Sus scrofa High mobility group protein B2 (HMGB2)

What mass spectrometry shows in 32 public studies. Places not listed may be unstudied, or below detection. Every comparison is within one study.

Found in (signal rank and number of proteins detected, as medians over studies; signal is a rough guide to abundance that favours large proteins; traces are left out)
• airway leukocytes [#98 of 2400 (1 study)]
• jejunum [#200 of 3500 (1 study)]
• peripheral blood mononuclear cells [#230 of 2800 (1 study)]
• IPEC-J2 cells (Sus scrofa with Salmonella enterica) [#210 of 2100 (1 study)]
• lung [#340 of 4600 (1 study)]
• ileum [#300 of 3300 (1 study)]
• lung [#370 of 4200 (2 studies, 330 to 410)]
• pancreatic ductal organoids [#530 of 8300 (1 study)]
• cecum [#350 of 3500 (1 study)]
• IPEC-J2 cells [#300 of 2000 (1 study)]
• muscle satellite cells [#350 of 2700 (1 study)]
• granulosa cells [#480 of 3700 (2 studies, 220 to 730)]
• distal colon [#460 of 3200 (1 study)]
• right atrium [#640 of 5200 (1 study)]
• left ventricle [#630 of 5000 (1 study)]
• lung lower lobe [#550 of 3200 (1 study)]
• right ventricle [#700 of 5000 (1 study)]
• left atrium [#750 of 5200 (1 study)]
• proximal colon [#640 of 3500 (1 study)]
• duodenum [#670 of 3500 (1 study)]
• retina [#310 of 650 (1 study)]
• lung upper lobe [#680 of 2900 (1 study)]
• heart left ventricle [#660 of 2400 (2 studies, 500 to 820)]
• heart [#560 of 1700 (1 study)]
• liver [#1000 of 5600 (1 study)]
• endometrium [#1000 of 5100 (1 study)]
• jejunum (Sus scrofa domesticus with Porcine epidemic diarrhea virus) [#530 of 1300 (1 study)]
• pancreas [#1200 of 6500 (2 studies, 460 to 1900)]
• skeletal muscle [#420 of 780 (1 study)]
• jejunum [#550 of 1300 (1 study)]
• anterior pituitary cells [#1200 of 6400 (1 study)]
• skeletal muscle (thigh) [#660 of 1700 (1 study)]
• skeletal muscle (upper arm) [#760 of 1600 (1 study)]
• skeletal muscle [#870 of 2100 (3 studies, 580 to 2100)]
• breast [#940 of 2200 (1 study)]
• kidney [#1300 of 3300 (1 study)]
• adenohypophysis [#1200 of 2600 (1 study)]
• longissimus dorsi muscle [#1600 of 5100 (1 study)]
• stomach pylorus [#1300 of 3000 (1 study)]
• stomach fundus [#1400 of 2400 (1 study)]
• fermented sausage (Sus scrofa with Lactococcus lactis) [#1300 of 1900 (1 study)]
• cerebral cortex [#2600 of 4600 (1 study)]
• caudate nucleus [#3200 of 5100 (1 study)]

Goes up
• postnatal day 7 vs adult — liver microsomes of Göttingen minipigs — 1.6× (n=4)
• postnatal day 3 vs adult — liver microsomes of Göttingen minipigs — 2.4× (n=4)
• postnatal day 1 vs adult — liver microsomes of Göttingen minipigs — 2.1× (n=4)
• gestational day 108 vs adult — liver microsomes of Göttingen minipigs — 2.7× (n=4)
• endpoint after lavage and harmful ventilation vs before injury — lung biopsies of anaesthetised Yorkshire pigs — 3.7× (n=2)

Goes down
• 6 months vs 0 months old, large-body Lijiang pigs — longissimus dorsi muscle of large-body Lijiang pigs — 3.2× (n=3)
• differentiated vs proliferating, DMD — satellite cells isolated from skeletal muscle of 3-day-old pigs and expanded in culture — 2.9× (n=4)

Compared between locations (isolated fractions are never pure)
• jejunum vs proximal colon — gastrointestinal mucus of adult pig — 1.7× higher (n=3)